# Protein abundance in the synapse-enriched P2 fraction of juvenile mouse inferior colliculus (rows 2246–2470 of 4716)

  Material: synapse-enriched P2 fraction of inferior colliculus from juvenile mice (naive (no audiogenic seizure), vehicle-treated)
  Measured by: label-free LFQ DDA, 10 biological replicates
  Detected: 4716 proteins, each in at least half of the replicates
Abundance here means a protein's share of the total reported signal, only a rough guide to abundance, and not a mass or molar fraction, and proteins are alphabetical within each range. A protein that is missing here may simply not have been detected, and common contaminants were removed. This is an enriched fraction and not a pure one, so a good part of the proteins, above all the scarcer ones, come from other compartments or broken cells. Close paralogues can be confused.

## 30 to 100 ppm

| Gene name | Protein | Known location |
| --- | --- | --- |
| Abca2 | ATP-binding cassette sub-family A member 2 | endosome membrane and lysosome |
| Abhd16a | Phosphatidylserine lipase ABHD16A | membrane |
| Abi2 | Abl interactor 2 | cell projection and lamellipodium |
| Ado | 2-aminoethanethiol dioxygenase |  |
| Adprh | ADP-ribosylhydrolase ARH1 |  |
| Agap3 | Arf-GAP with GTPase, ANK repeat and PH domain-containing protein 3 | cytoplasm |
| Agpat1 | 1-acyl-sn-glycerol-3-phosphate acyltransferase alpha | endoplasmic reticulum |
| Agps | Alkyldihydroxyacetonephosphate synthase, peroxisomal | peroxisome |
| Ahsg | Alpha-2-HS-glycoprotein | secreted |
| Akap1 | A-kinase anchor protein 1, mitochondrial | mitochondrion and endoplasmic reticulum |
| Aldh1a1 | Aldehyde dehydrogenase 1A1 | cytoplasm and cytosol |
| Amer2 | APC membrane recruitment protein 2 | cell membrane |
| Apba1 | Amyloid-beta A4 precursor protein-binding family A member 1 | cytoplasm and perinuclear region |
| Apool | MICOS complex subunit Mic27 | mitochondrion |
| Arfgap2 | ADP-ribosylation factor GTPase-activating protein 2 | cytoplasm and Golgi |
| Arhgap26 | Rho GTPase-activating protein 26 | cell junction and focal adhesion |
| Arhgef2 | Rho guanine nucleotide exchange factor 2 | cytoplasm and cytoskeleton |
| Arl3 | ADP-ribosylation factor-like protein 3 | Golgi and cytoplasm |
| Arl6 | ADP-ribosylation factor-like protein 6 | cell projection and cilium membrane |
| Arpc1b | Actin-related protein 2/3 complex subunit 1B | cytoplasm and cytoskeleton |
| Asap2 | Arf-GAP with SH3 domain, ANK repeat and PH domain-containing protein 2 | cytoplasm and Golgi |
| Bckdha | 2-oxoisovalerate dehydrogenase subunit alpha, mitochondrial | mitochondrion |
| Bckdhb | 2-oxoisovalerate dehydrogenase subunit beta, mitochondrial | mitochondrion |
| Bcl2l13 | Bcl-2-like protein 13 | mitochondrion |
| Bcr | Breakpoint cluster region protein | postsynaptic density and cell projection |
| Bltp1 | Bridge-like lipid transfer protein family member 1 | cell membrane and endoplasmic reticulum |
| Bltp2 | Bridge-like lipid transfer protein family member 2 | cell membrane and endoplasmic reticulum |
| Brcc3 | Lys-63-specific deubiquitinase BRCC36 | nucleus and cytoplasm |
| Cacng8 | Voltage-dependent calcium channel gamma-8 subunit | cell membrane and postsynaptic density membrane |
| Camkk1 | Calcium/calmodulin-dependent protein kinase kinase 1 | cytoplasm and nucleus |
| Capn5 | Calpain-5 |  |
| Cars1 | Cysteine--tRNA ligase, cytoplasmic | cytoplasm |
| Cartpt | Cocaine- and amphetamine-regulated transcript protein | secreted |
| Cast | Calpastatin |  |
| Ccdc177 | Coiled-coil domain-containing protein 177 |  |
| Ccdc92 | Coiled-coil domain-containing protein 92 | cytoplasm and cytoskeleton |
| Ccdc93 | Coiled-coil domain-containing protein 93 | early endosome |
| Ciapin1 | Anamorsin | cytoplasm and nucleus |
| Clcn4 | H(+)/Cl(-) exchange transporter 4 | early endosome membrane and late endosome membrane |
| Clint1 | Clathrin interactor 1 | cytoplasm and perinuclear region |
| Cnot9 | CCR4-NOT transcription complex subunit 9 | nucleus and cytoplasm |
| Coa3 | Cytochrome c oxidase assembly factor 3 homolog, mitochondrial | mitochondrion |
| Commd3 | COMM domain-containing protein 3 | cytoplasm and nucleus |
| Copg1 | Coatomer subunit gamma-1 | cytoplasm and cytosol |
| Coq6 | Ubiquinone biosynthesis monooxygenase COQ6, mitochondrial | mitochondrion and Golgi |
| Cox17 | Cytochrome c oxidase copper chaperone | mitochondrion and cytoplasm |
| Cpne4 | Copine-4 |  |
| Cpne5 | Copine-5 | perikaryon and cell projection |
| Cpt2 | Carnitine O-palmitoyltransferase 2, mitochondrial | mitochondrion |
| Cryab | Alpha-crystallin B chain | cytoplasm and cytosol |
| Csnk1d | Casein kinase I isoform delta | cytoplasm and nucleus |
| Cul1 | Cullin-1 |  |
| Cul2 | Cullin-2 | nucleus |
| Cyp2j9 | unspecific monooxygenase |  |
| Cyp4f16 | Cytochrome P450 CYP4F16 |  |
| Daam1 | Disheveled-associated activator of morphogenesis 1 | cytoplasm and cytoskeleton |
| Dctn5 | Dynactin subunit 5 | cytoplasm and cytoskeleton |
| Ddx17 | Probable ATP-dependent RNA helicase DDX17 | nucleus and nucleolus |
| Ddx19b | RNA helicase |  |
| Ddx46 | Probable ATP-dependent RNA helicase DDX46 | nucleus and cajal body |
| Dgkq | Diacylglycerol kinase theta | cytoplasm and cytosol |
| Dhx30 | ATP-dependent RNA helicase DHX30 | cytoplasm and mitochondrion |
| Dlgap4 | Disks large-associated protein 4 | membrane |
| Dnajc3 | DnaJ homolog subfamily C member 3 | endoplasmic reticulum |
| Dpy19l1 | Protein C-mannosyl-transferase DPY19L1 | endoplasmic reticulum |
| Ecpas | Proteasome adapter and scaffold protein ECM29 | endoplasmic reticulum and endosome |
| Eef1e1 | Eukaryotic translation elongation factor 1 epsilon-1 | cytoplasm and nucleus |
| Eipr1 | EARP and GARP complex-interacting protein 1 | Golgi |
| Elapor2 | Endosome/lysosome-associated apoptosis and autophagy regulator family member 2 | cell membrane |
| Elavl3 | ELAV-like protein 3 |  |
| Eml2 | Echinoderm microtubule-associated protein-like 2 | cytoplasm and cytoskeleton |
| Entpd2 | Ectonucleoside triphosphate diphosphohydrolase 2 | cell membrane |
| Epm2aip1 | EPM2A-interacting protein 1 | endoplasmic reticulum |
| Evl | Ena/VASP-like protein | cytoplasm and cytoskeleton |
| Exoc2 | Exocyst complex component 2 | midbody and midbody ring |
| Fads2 | Acyl-CoA 6-desaturase | endoplasmic reticulum |
| Faf2 | FAS-associated factor 2 | cytoplasm and lipid droplet |
| Fam171a2 | Protein FAM171A2 | membrane |
| Fbxl16 | F-box/LRR-repeat protein 16 |  |
| Fmnl2 | Formin-like protein 2 |  |
| Fubp1 | Far upstream element-binding protein 1 | nucleus |
| Gamt | Guanidinoacetate N-methyltransferase | cell projection and microvillus |
| Gclm | Glutamate--cysteine ligase regulatory subunit |  |
| Gga1 | ADP-ribosylation factor-binding protein GGA1 | Golgi and endosome membrane |
| Gm2a | Ganglioside GM2 activator | lysosome |
| Gnai3 | Guanine nucleotide-binding protein G(i) subunit alpha-3 | cytoplasm and cell membrane |
| Gng13 | Guanine nucleotide-binding protein G(I)/G(S)/G(O) subunit gamma-13 | cell membrane |
| Gprasp1 | G-protein coupled receptor-associated sorting protein 1 | cytoplasm |
| Grin2b | Glutamate receptor ionotropic, NMDA 2B | cell membrane and postsynaptic cell membrane |
| Grm1 | Metabotropic glutamate receptor 1 | cell membrane and postsynaptic cell membrane |
| Gsk3a | Glycogen synthase kinase-3 alpha |  |
| Gucy1b1 | Guanylate cyclase soluble subunit beta-1 | cytoplasm |
| Hdac11 | Histone deacetylase 11 | nucleus |
| Hddc3 | Guanosine-3',5'-bis(diphosphate) 3'-pyrophosphohydrolase MESH1 |  |
| Hip1 | Huntingtin-interacting protein 1 | cytoplasm and nucleus |
| Hnrnpr | Heterogeneous nuclear ribonucleoprotein Q |  |
| Hook3 | Protein Hook homolog 3 | cytoplasm and cytoskeleton |
| Hsd17b8 | (3R)-3-hydroxyacyl-CoA dehydrogenase | mitochondrion |
| Inpp1 | Inositol polyphosphate 1-phosphatase |  |
| Isoc1 | Isochorismatase domain-containing protein 1 |  |
| Jak1 | Tyrosine-protein kinase JAK1 | endomembrane system |
| Kcnc3 | Voltage-gated potassium channel KCNC3 | cell membrane and presynaptic cell membrane |
| Kif1a | Kinesin-like protein KIF1A | cytoplasm and cytoskeleton |
| Ldah | Lipid droplet-associated hydrolase | lipid droplet and endoplasmic reticulum |
| Letmd1 | LETM1 domain-containing protein 1 | mitochondrion and nucleus |
| Lingo1 | Leucine-rich repeat and immunoglobulin-like domain-containing nogo receptor-interacting protein 1 | cell membrane |
| Lman1 | Protein ERGIC-53 | endoplasmic reticulum and Golgi |
| Luzp1 | Leucine zipper protein 1 | cytoplasm and cytoskeleton |
| Lztfl1 | Leucine zipper transcription factor-like protein 1 | cytoplasm |
| Madd | MAP kinase-activating death domain protein | cell membrane and cytoplasm |
| Mark2 | Serine/threonine-protein kinase MARK2 | cell membrane and lateral cell membrane |
| Mark4 | MAP/microtubule affinity-regulating kinase 4 | cytoplasm and cytoskeleton |
| Mat2a | S-adenosylmethionine synthase isoform type-2 |  |
| Metap1 | Methionine aminopeptidase 1 | cytoplasm |
| Mink1 | Misshapen-like kinase 1 | cytoplasm and postsynaptic density |
| Mmut | Methylmalonyl-CoA mutase, mitochondrial | mitochondrion and cytoplasm |
| Mrps10 | Small ribosomal subunit protein uS10m | mitochondrion |
| Mrps22 | Small ribosomal subunit protein mS22 | mitochondrion |
| Mtap | S-methyl-5'-thioadenosine phosphorylase | cytoplasm and nucleus |
| Mtch1 | Mitochondrial carrier homolog 1 | mitochondrion |
| Mtm1 | Myotubularin | cytoplasm and cell membrane |
| Mtor | Serine/threonine-protein kinase mTOR | lysosome and endoplasmic reticulum |
| Myh14 | Myosin-14 |  |
| Nans | N-acetylneuraminate-9-phosphate synthase | cytoplasm |
| Nat8l | N-acetylaspartate synthetase | cytoplasm and microsome membrane |
| Nbea | Neurobeachin | membrane and endomembrane system |
| Ncstn | Nicastrin | membrane and cytoplasmic vesicle membrane |
| Nif3l1 | NIF3-like protein 1 | cytoplasm and nucleus |
| Nln | Neurolysin, mitochondrial | mitochondrion and cytoplasm |
| Nolc1 | Nucleolar and coiled-body phosphoprotein 1 |  |
| Nploc4 | Nuclear protein localization protein 4 homolog | cytoplasm and cytosol |
| Nrxn2 | Neurexin-2 | presynaptic cell membrane |
| Nt5c3a | Cytosolic 5'-nucleotidase 3A | cytoplasm |
| Osbpl1a | Oxysterol-binding protein-related protein 1 | late endosome |
| Osbpl8 | Oxysterol-binding protein-related protein 8 | endoplasmic reticulum and nucleus |
| Osbpl9 | Oxysterol-binding protein-related protein 9 | late endosome membrane and Golgi |
| Pafah1b3 | Platelet-activating factor acetylhydrolase IB subunit alpha1 | cytoplasm |
| Pak3 | Serine/threonine-protein kinase PAK 3 | cytoplasm |
| Panx2 | Pannexin-2 | cell membrane and Golgi |
| Papss1 | Bifunctional 3'-phosphoadenosine 5'-phosphosulfate synthase 1 |  |
| Pcdh9 | Protocadherin 9 |  |
| Pcsk2 | Neuroendocrine convertase 2 | cytoplasmic vesicle and secretory vesicle |
| Pcyox1l | Prenylcysteine oxidase 1-like | secreted |
| Phaf1 | Phagosome assembly factor 1 | cytoplasm and preautophagosomal structure |
| Pigk | GPI-anchor transamidase | endoplasmic reticulum |
| Pip4p1 | Type 1 phosphatidylinositol 4,5-bisphosphate 4-phosphatase | late endosome membrane and lysosome |
| Plaa | Phospholipase A-2-activating protein | nucleus and cytoplasm |
| Plgrkt | Plasminogen receptor (KT) | cell membrane |
| Plpp3 | Phospholipid phosphatase 3 | cell membrane and basolateral cell membrane |
| Pnp | Purine nucleoside phosphorylase | cytoplasm |
| Poglut1 | Protein O-glucosyltransferase 1 | endoplasmic reticulum |
| Ppfia2 | Liprin-alpha-2 | cytoplasm and cell surface |
| Ppp1r1b | Protein phosphatase 1 regulatory subunit 1B | cytoplasm |
| Prmt5 | Protein arginine N-methyltransferase 5 | cytoplasm and nucleus |
| Prxl2b | Prostamide/prostaglandin F synthase | cytoplasm and cytosol |
| Psmd5 | 26S proteasome non-ATPase regulatory subunit 5 |  |
| Ptp4a1 | Protein tyrosine phosphatase type IVA 1 | cell membrane and early endosome |
| Ptrh2 | Peptidyl-tRNA hydrolase 2, mitochondrial | mitochondrion |
| R3hdm2 | R3H domain-containing protein 2 | nucleus |
| Rab11fip2 | Rab11 family-interacting protein 2 | cell membrane and recycling endosome membrane |
| Rab3gap2 | Rab3 GTPase-activating protein non-catalytic subunit | cytoplasm and endoplasmic reticulum |
| Rab8b | Ras-related protein Rab-8B | cell membrane and cytoplasmic vesicle |
| Rabggta | Geranylgeranyl transferase type-2 subunit alpha |  |
| Ralgapa1 | Ral GTPase-activating protein subunit alpha-1 | cytoplasm and nucleus |
| Rbm14 | RNA-binding protein 14 | nucleus and nucleolus |
| Rbm3 | RNA-binding protein 3 |  |
| Rcc2 | Protein RCC2 | nucleus and nucleolus |
| Relch | RAB11-binding protein RELCH | recycling endosome and Golgi |
| Rgs10 | Regulator of G-protein signaling 10 | cytoplasm and cytosol |
| Rnh1 | Ribonuclease inhibitor | cytoplasm and nucleus |
| Robo1 | Roundabout homolog 1 | cell membrane and cell projection |
| Ruvbl2 | RuvB-like 2 | nucleus and nucleoplasm |
| Sbds | Ribosome maturation protein SBDS | cytoplasm and nucleus |
| Scrn3 | Secernin-3 |  |
| Sec13 | Protein SEC13 homolog | cytoplasmic vesicle and copii-coated vesicle membrane |
| Sgpl1 | Sphingosine-1-phosphate lyase 1 | endoplasmic reticulum |
| Sgtb | Small glutamine-rich tetratricopeptide repeat-containing protein beta |  |
| Sh3gl1 | Endophilin-A2 | cytoplasm and early endosome membrane |
| Shmt2 | Serine hydroxymethyltransferase, mitochondrial | mitochondrion and cytoplasm |
| Shroom2 | Protein Shroom2 | apical cell membrane and cell junction |
| Sik3 | Serine/threonine-protein kinase SIK3 | cytoplasm |
| Slc12a6 | Solute carrier family 12 member 6 | cell membrane and basolateral cell membrane |
| Slc25a31 | ADP/ATP translocase 4 | mitochondrion and membrane |
| Slc9a1 | Sodium/hydrogen exchanger 1 | cell membrane and basolateral cell membrane |
| Slit1 | Slit homolog 1 protein | secreted |
| Smap | Small acidic protein |  |
| Smc1a | Structural maintenance of chromosomes protein 1A | nucleus and chromosome |
| Sms | Spermine synthase |  |
| Snrpd3 | Small nuclear ribonucleoprotein Sm D3 | cytoplasm and cytosol |
| Sord | Sorbitol dehydrogenase | mitochondrion and cell projection |
| Spag9 | C-Jun-amino-terminal kinase-interacting protein 4 | cytoplasm and perinuclear region |
| Spart | Spartin | cytoplasm and midbody |
| Spryd4 | SPRY domain-containing protein 4 |  |
| Srgap2 | SLIT-ROBO Rho GTPase-activating protein 2 | cell membrane and cell projection |
| Sri | Sorcin | cytoplasm and sarcoplasmic reticulum membrane |
| Srp54 | Signal recognition particle subunit SRP54 | nucleus and cytoplasm |
| Srp68 | Signal recognition particle subunit SRP68 | cytoplasm and nucleus |
| Stt3b | Dolichyl-diphosphooligosaccharide--protein glycosyltransferase subunit STT3B | endoplasmic reticulum |
| Sult4a1 | Sulfotransferase 4A1 | cytoplasm |
| Syt3 | Synaptotagmin-3 | cell membrane and cytoplasmic vesicle |
| Tac1 | Protachykinin-1 | secreted |
| Tango2 | Transport and Golgi organization 2 homolog | cytoplasm and mitochondrion |
| Taok1 | Serine/threonine-protein kinase TAO1 | cytoplasm |
| Tcea1 | Transcription elongation factor A protein 1 | nucleus |
| Tenm4 | Teneurin-4 | cell membrane and cell projection |
| Timm23 | Mitochondrial import inner membrane translocase subunit Tim23 | mitochondrion |
| Tiprl | TIP41-like protein | cytoplasm |
| Tmem63b | Mechanosensitive cation channel TMEM63B | cell membrane and endoplasmic reticulum |
| Tom1 | Target of Myb1 membrane trafficking protein | cytoplasm and endosome membrane |
| Trappc10 | Trafficking protein particle complex subunit 10 | Golgi |
| Trappc2l | Trafficking protein particle complex subunit 2-like protein | cytoplasm and perinuclear region |
| Trappc3 | Trafficking protein particle complex subunit 3 | Golgi and endoplasmic reticulum |
| Tsnax | Translin-associated protein X | cytoplasm and perinuclear region |
| Ttyh3 | Protein tweety homolog 3 | cell membrane |
| Ufc1 | Ubiquitin-fold modifier-conjugating enzyme 1 |  |
| Ufl1 | E3 UFM1-protein ligase 1 | endoplasmic reticulum and cytoplasm |
| Uqcc1 | Ubiquinol-cytochrome c reductase complex assembly factor 1 | mitochondrion and cytoplasmic vesicle |
| Usp7 | Ubiquitin carboxyl-terminal hydrolase 7 | nucleus and cytoplasm |
| Vac14 | Protein VAC14 homolog | endosome membrane and microsome membrane |
| Vps35l | VPS35 endosomal protein-sorting factor-like | membrane and endosome |
| Vps50 | Syndetin | recycling endosome and membrane |
| Vps53 | Vacuolar protein sorting-associated protein 53 homolog | Golgi and endosome membrane |
| Wasl | Actin nucleation-promoting factor WASL | cytoplasm and cytoskeleton |
| Wfs1 | Wolframin | endoplasmic reticulum and cytoplasmic vesicle |
| Yif1b | Protein YIF1B | endoplasmic reticulum and Golgi |